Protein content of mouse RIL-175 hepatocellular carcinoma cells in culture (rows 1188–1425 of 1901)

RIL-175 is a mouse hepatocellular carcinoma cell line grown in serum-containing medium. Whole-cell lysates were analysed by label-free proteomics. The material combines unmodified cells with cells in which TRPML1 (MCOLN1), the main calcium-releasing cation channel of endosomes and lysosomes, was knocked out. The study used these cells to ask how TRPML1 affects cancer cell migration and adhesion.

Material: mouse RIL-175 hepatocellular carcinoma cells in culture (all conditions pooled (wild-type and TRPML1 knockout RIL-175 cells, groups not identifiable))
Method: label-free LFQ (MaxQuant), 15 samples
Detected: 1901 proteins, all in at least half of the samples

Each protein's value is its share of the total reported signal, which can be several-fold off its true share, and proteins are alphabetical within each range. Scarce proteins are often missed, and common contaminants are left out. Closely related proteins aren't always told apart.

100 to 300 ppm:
Gene	Name
Aak1	AP2-associated protein kinase 1
Abcf2	ATP-binding cassette sub-family F member 2
Acad9	Complex I assembly factor ACAD9, mitochondrial
Acp1	Low molecular weight phosphotyrosine protein phosphatase
Adk	Adenosine kinase
Ahcyl1	S-adenosylhomocysteine hydrolase-like protein 1
Ak3	GTP:AMP phosphotransferase AK3, mitochondrial
Anxa11	Annexin A11
Anxa8	Annexin A8
Atad1	Outer mitochondrial transmembrane helix translocase
Atp5mg	ATP synthase F(0) complex subunit g, mitochondrial
Bin1	Myc box-dependent-interacting protein 1
Cadm1	Cell adhesion molecule 1
Ccar1	Cell division cycle and apoptosis regulator protein 1
Chmp1a	Charged multivesicular body protein 1a
Cisd1	CDGSH iron-sulfur domain-containing protein 1
Ckap5	Cytoskeleton-associated protein 5
Cops2	COP9 signalosome complex subunit 2
Cops8	COP9 signalosome complex subunit 8
Cpne3	Copine-3
Creld2	Protein disulfide isomerase Creld2
Cul1	Cullin-1
Cycs	Cytochrome c, somatic
Dpy30	Protein dpy-30 homolog
Ehd4	EH domain-containing protein 4
Eif3m	Eukaryotic translation initiation factor 3 subunit M
Ergic1	Endoplasmic reticulum-Golgi intermediate compartment protein 1
Erp29	Endoplasmic reticulum resident protein 29
Etfdh	Electron transfer flavoprotein-ubiquinone oxidoreductase, mitochondrial
Fkbp10	Peptidyl-prolyl cis-trans isomerase FKBP10
Ftl1	Ferritin light chain 1
Gatm	Glycine amidinotransferase, mitochondrial
Gfus	GDP-L-fucose synthase
Hgs	Hepatocyte growth factor-regulated tyrosine kinase substrate
Hmgn5	High mobility group nucleosome-binding domain-containing protein 5
Hnrnpul1	Heterogeneous nuclear ribonucleoprotein U-like protein 1
Igf2bp2	Insulin-like growth factor 2 mRNA-binding protein 2
Ipo9	Importin-9
Junb	Transcription factor JunB
Lad1	Ladinin-1
Luc7l3	Luc7-like protein 3
Lypla1	Acyl-protein thioesterase 1
Magoh/Magohb	Protein mago nashi homolog
Mia2	Melanoma inhibitory activity protein 2
Mix23	Protein MIX23
Mrps22	Small ribosomal subunit protein mS22
Mrps5	Small ribosomal subunit protein uS5m
Msh6	DNA mismatch repair protein Msh6
Mtrex	Exosome RNA helicase MTR4
Myg1	MYG1 exonuclease
Naa15	N-alpha-acetyltransferase 15, NatA auxiliary subunit
Nae1	NEDD8-activating enzyme E1 regulatory subunit
Ndufa13	NADH dehydrogenase [ubiquinone] 1 alpha subcomplex subunit 13
Ndufa3	NADH dehydrogenase [ubiquinone] 1 alpha subcomplex subunit 3
Ndufb5	NADH dehydrogenase [ubiquinone] 1 beta subcomplex subunit 5, mitochondrial
Ndufv1	NADH dehydrogenase [ubiquinone] flavoprotein 1, mitochondrial
Nsa2	Ribosome biogenesis protein NSA2 homolog
P4ha1	Prolyl 4-hydroxylase subunit alpha-1
Parp1	Poly [ADP-ribose] polymerase 1
Phldb2	Pleckstrin homology-like domain family B member 2
Plpbp	Pyridoxal phosphate homeostasis protein
Pls1	Plastin-1
Ppa2	Inorganic pyrophosphatase 2, mitochondrial
Ppp1r18	Phostensin
Preb	Guanine nucleotide-exchange factor SEC12
Prmt5	Protein arginine N-methyltransferase 5
Pxn	Paxillin
Qars1	Glutamine--tRNA ligase
Rab18	Ras-related protein Rab-18
Rab31	Ras-related protein Rab-31
Ranbp3	Ran-binding protein 3
Rbm17	Splicing factor 45
Rpf2	Ribosome production factor 2 homolog
Rpn2	Dolichyl-diphosphooligosaccharide--protein glycosyltransferase subunit 2
Rras2	Ras-related protein R-Ras2
Sacm1l	Phosphatidylinositol-3-phosphatase SAC1
Scpep1	Retinoid-inducible serine carboxypeptidase
Scrn1	Secernin-1
Sec61a1	Protein transport protein Sec61 subunit alpha isoform 1
Sfxn3	Sideroflexin-3
Sgta	Small glutamine-rich tetratricopeptide repeat-containing protein alpha
Slc25a10	Mitochondrial dicarboxylate carrier
Son	Protein SON
Srp68	Signal recognition particle subunit SRP68
Stard10	START domain-containing protein 10
Stx7	Syntaxin-7
Supt5h	Transcription elongation factor SPT5
Timm9	Mitochondrial import inner membrane translocase subunit Tim9
Tmed9	Transmembrane emp24 domain-containing protein 9
Tomm6	Mitochondrial import receptor subunit TOM6 homolog
Ubqln1	Ubiquilin-1
Usp9x	Ubiquitin carboxyl-terminal hydrolase 9X
Wdr77	Methylosome protein WDR77
Xpo5	Exportin-5
Ythdf2	YTH domain-containing family protein 2

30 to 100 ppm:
Symbol	Name
Abcb1a	ATP-dependent translocase ABCB1
Acads	Short-chain specific acyl-CoA dehydrogenase, mitochondrial
Acadvl	Very long-chain specific acyl-CoA dehydrogenase, mitochondrial
Acsl3	Fatty acid CoA ligase Acsl3
Adam9	Disintegrin and metalloproteinase domain-containing protein 9
Adnp	Activity-dependent neuroprotector homeobox protein
Alcam	CD166 antigen
Aldh16a1	Aldehyde dehydrogenase family 16 member A1
Aldoc	Fructose-bisphosphate aldolase C
Arhgef7	Rho guanine nucleotide exchange factor 7
Atp5mk	ATP synthase F(0) complex subunit k, mitochondrial
Atp6v0a1	V-type proton ATPase 116 kDa subunit a 1
Atp6v1e1	V-type proton ATPase subunit E 1
Atp6v1h	V-type proton ATPase subunit H
Bag6	Large proline-rich protein BAG6
Btf3l4	Transcription factor BTF3 homolog 4
Cda	Cytidine deaminase
Cenpv	Centromere protein V
Cgnl1	Cingulin-like protein 1
Ciapin1	Anamorsin
Cndp2	Cytosolic non-specific dipeptidase
Cox20	Cytochrome c oxidase assembly protein COX20, mitochondrial
Csrp1	Cysteine and glycine-rich protein 1
Ctbp2	C-terminal-binding protein 2
Ctsa	Lysosomal protective protein
Cul4b	Cullin-4B
Dcps	m7GpppX diphosphatase
Ddx18	ATP-dependent RNA helicase DDX18
Dhfr	Dihydrofolate reductase
Dnpep	Aspartyl aminopeptidase
Dpm1	Dolichol-phosphate mannosyltransferase subunit 1
Dpysl3	Dihydropyrimidinase-related protein 3
Drg1	Developmentally-regulated GTP-binding protein 1
Dync1li1	Cytoplasmic dynein 1 light intermediate chain 1
Edc4	Enhancer of mRNA-decapping protein 4
Eef1e1	Eukaryotic translation elongation factor 1 epsilon-1
Elac2	Zinc phosphodiesterase ELAC protein 2
Esyt2	Extended synaptotagmin-2
Exosc6	Exosome complex component MTR3
Fis1	Mitochondrial fission 1 protein
Fth1	Ferritin heavy chain
Gadd45gip1	Large ribosomal subunit protein mL64
Galk1	Galactokinase
Gatad2b	Transcriptional repressor p66-beta
Gcat	2-amino-3-ketobutyrate coenzyme A ligase, mitochondrial
Gcsh	Glycine cleavage system H protein, mitochondrial
Gfpt1	Glutamine--fructose-6-phosphate aminotransferase [isomerizing] 1
Grhpr	Glyoxylate reductase/hydroxypyruvate reductase
Grwd1	Glutamate-rich WD repeat-containing protein 1
Gsk3b	Glycogen synthase kinase-3 beta
Gss	Glutathione synthetase
Gtpbp4	GTP-binding protein 4
Hibadh	3-hydroxyisobutyrate dehydrogenase, mitochondrial
Hmox1	Heme oxygenase 1
Hspa14	Heat shock 70 kDa protein 14
Huwe1	E3 ubiquitin-protein ligase HUWE1
Iars2	Isoleucine--tRNA ligase, mitochondrial
Ipo4	Importin-4
Ist1	IST1 homolog
Itga2	Integrin alpha-2
Jup	Junction plakoglobin
Lsm3	U6 snRNA-associated Sm-like protein LSm3
Lsm4	U6 snRNA-associated Sm-like protein LSm4
Lsm6	U6 snRNA-associated Sm-like protein LSm6
Lsm7	U6 snRNA-associated Sm-like protein LSm7
Mob1a/Mob1b	MOB kinase activator 1A
Mthfd2	Bifunctional methylenetetrahydrofolate dehydrogenase/cyclohydrolase, mitochondrial
Mydgf	Myeloid-derived growth factor
Napa	Alpha-soluble NSF attachment protein
Ndufa10	NADH dehydrogenase [ubiquinone] 1 alpha subcomplex subunit 10, mitochondrial
Ndufa9	NADH dehydrogenase [ubiquinone] 1 alpha subcomplex subunit 9, mitochondrial
Nudcd2	NudC domain-containing protein 2
Nudcd3	NudC domain-containing protein 3
Nufip2	FMR1-interacting protein NUFIP2
Nup155	Nuclear pore complex protein Nup155
Nup50	Nuclear pore complex protein Nup50
Nup62	Nuclear pore glycoprotein p62
Nup98	Nuclear pore complex protein Nup98-Nup96
P10404	MLV-related proviral Env polyprotein
Palld	Palladin
Pdcd6	Programmed cell death protein 6
Pea15	Astrocytic phosphoprotein PEA-15
Pes1	Pescadillo homolog
Pex14	Peroxisomal membrane protein PEX14
Pfkl	ATP-dependent 6-phosphofructokinase, liver type
Pitrm1	Presequence protease, mitochondrial
Plgrkt	Plasminogen receptor (KT)
Pmpcb	Mitochondrial-processing peptidase subunit beta
Poldip3	Polymerase delta-interacting protein 3
Polr2a	DNA-directed RNA polymerase II subunit RPB1
Polr2b	DNA-directed RNA polymerase II subunit RPB2
Ppm1g	Protein phosphatase 1G
Ppp1r12a	Protein phosphatase 1 regulatory subunit 12A
Ppp1r8	Nuclear inhibitor of protein phosphatase 1
Ppp4r2	Serine/threonine-protein phosphatase 4 regulatory subunit 2
Prep	Prolyl endopeptidase
Prpf4	U4/U6 small nuclear ribonucleoprotein Prp4
Prpsap2	Phosphoribosyl pyrophosphate synthase-associated protein 2
Psmd5	26S proteasome non-ATPase regulatory subunit 5
Psme3	Proteasome activator complex subunit 3
Q91V76	Ester hydrolase C11orf54 homolog
Rabgap1	Rab GTPase-activating protein 1
Rad50	DNA repair protein RAD50
Raver1	Ribonucleoprotein PTB-binding 1
Rock2	Rho-associated protein kinase 2
Rrs1	Ribosome biogenesis regulatory protein homolog
S100a16	Protein S100-A16
Safb	Scaffold attachment factor B1
Sart3	Spliceosome associated factor 3, U4/U6 recycling protein
Scrib	Protein scribble homolog
Sec61g	Protein transport protein Sec61 subunit gamma
Slc25a12	Electrogenic aspartate/glutamate antiporter SLC25A12, mitochondrial
Sltm	SAFB-like transcription modulator
Smarce1	SWI/SNF-related matrix-associated actin-dependent regulator of chromatin subfamily E member 1
Snrnp40	U5 small nuclear ribonucleoprotein 40 kDa protein
Snrpe	Small nuclear ribonucleoprotein E
Spag9	C-Jun-amino-terminal kinase-interacting protein 4
Srpra	Signal recognition particle receptor subunit alpha
Stoml2	Stomatin-like protein 2, mitochondrial
Surf6	Surfeit locus protein 6
Sypl1	Synaptophysin-like protein 1
Tbl3	Transducin beta-like protein 3
Timm50	Mitochondrial import inner membrane translocase subunit TIM50
Timm8b	Mitochondrial import inner membrane translocase subunit Tim8 B
Tom1	Target of Myb1 membrane trafficking protein
Tor1aip2	Torsin-1A-interacting protein 2
Tpx2	Targeting protein for Xklp2
Trip12	E3 ubiquitin-protein ligase TRIP12
Trmt112	Multifunctional methyltransferase subunit TRM112-like protein
Trnt1	CCA tRNA nucleotidyltransferase 1, mitochondrial
Tsg101	Tumor susceptibility gene 101 protein
Ttll12	Tubulin--tyrosine ligase-like protein 12
Uba3	NEDD8-activating enzyme E1 catalytic subunit
Ubap2	Ubiquitin-associated protein 2
Ubtf	Nucleolar transcription factor 1
Uchl5	Ubiquitin carboxyl-terminal hydrolase isozyme L5
Ufm1	Ubiquitin-fold modifier 1
Vac14	Protein VAC14 homolog
Vbp1	Prefoldin subunit 3
Vti1b	Vesicle transport through interaction with t-SNAREs homolog 1B
Wdr46	WD repeat-containing protein 46
Ylpm1	YLP motif-containing protein 1
Zc3h14	Zinc finger CCCH domain-containing protein 14